## Rattus norvegicus Nav3 – Neuron navigator 3

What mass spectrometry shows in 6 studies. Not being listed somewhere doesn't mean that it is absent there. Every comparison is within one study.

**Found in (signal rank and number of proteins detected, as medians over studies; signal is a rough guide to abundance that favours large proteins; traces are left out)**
- frontal cortex	no. 2400 of 6700 (1 study)
- medial prefrontal cortex	no. 2900 of 4500 (1 study)
- hippocampus	no. 4000 of 8500 (2 studies)

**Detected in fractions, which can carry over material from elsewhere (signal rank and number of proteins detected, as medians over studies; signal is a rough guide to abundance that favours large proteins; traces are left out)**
- frontal cortex, synaptosomes	no. 2000 of 6700 (1 study)

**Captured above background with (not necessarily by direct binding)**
- GST-14-3-3 epsilon pull-downs from cortical neuron lysate of embryonic rats; wild-type 14-3-3 pull-down vs K49E mutant 14-3-3 pull-down, both with vehicle: quantified only in WT vehicle (n=3)

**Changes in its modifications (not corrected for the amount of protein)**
- S1005 phosphorylation (A0A0G2JZB7): differentiated rat L6 myotubes; hyperosmotic stress vs untreated: 1.6× higher (n=3)
- S1077 phosphorylation (A0A0G2JZB7): differentiated rat L6 myotubes; hyperosmotic stress vs untreated: 3.6× lower (n=3)
- S1354 phosphorylation (A0A0G2JZB7): differentiated rat L6 myotubes; TPA vs untreated: 3.5× higher (n=3)